## Fkrp Ribitol 5-phosphate transferase FKRP in Mus musculus

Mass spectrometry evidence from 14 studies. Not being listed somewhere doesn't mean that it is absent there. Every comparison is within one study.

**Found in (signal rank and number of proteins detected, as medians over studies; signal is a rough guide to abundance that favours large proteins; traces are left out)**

* bEnd.3 cells	no. 2600 of 5600 (1 study)
* IMG microglial cells	no. 3700 of 8100 (1 study)
* Th17 cells	no. 3300 of 6000 (1 study)
* cardiomyocytes	no. 3800 of 5500 (1 study)
* pancreatic islets	no. 4800 of 8500 (2 studies, 4400 to 5100)
* kidney tubules	no. 4600 of 6600 (1 study)
* hippocampus	no. 5600 of 8400 (1 study)
* spinal cord macrophages	no. 5600 of 8400 (1 study)

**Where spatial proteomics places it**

* endoplasmic reticulum and golgi apparatus	E14TG2a cells

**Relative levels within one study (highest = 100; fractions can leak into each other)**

* fractions of 4T1 cells: motile vesicles 100, 2800 g pellet 54, small extracellular vesicles 35, blebbisomes 35, down to large extracellular vesicles 24

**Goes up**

* Compound 27 Elovl1 inhibitor (7 days) vs vehicle [membrane fraction of bone marrow cells from INR leukemic mice co-cultured with bone marrow endothelial cells]: 1.5x (n=3)
* Ctu1 knockout vs control, both with 50 nM rapamycin [mouse EPP2 pancreatic cancer cells with doxycycline-induced Cas9]: 1.8x (n=5)
* Elp3 knockout vs control, both with 50 nM rapamycin [mouse EPP2 pancreatic cancer cells with doxycycline-induced Cas9]: 2.4x (n=5)

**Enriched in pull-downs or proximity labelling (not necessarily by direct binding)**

* hydroxylamine-treated vs no-hydroxylamine control, LPS-stimulated cells [acyl-biotin exchange pull-downs from immortalized mouse bone marrow-derived macrophages]: quantified only in LPS HA+ (n=3)

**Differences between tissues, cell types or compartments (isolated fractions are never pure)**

* MoVes vs small EVs [extracellular vesicles from mouse 4T1 breast cancer cells]: 3.2x higher (n=3)
* MoVes vs large EVs [extracellular vesicles from mouse 4T1 breast cancer cells]: 3.5x higher (n=3)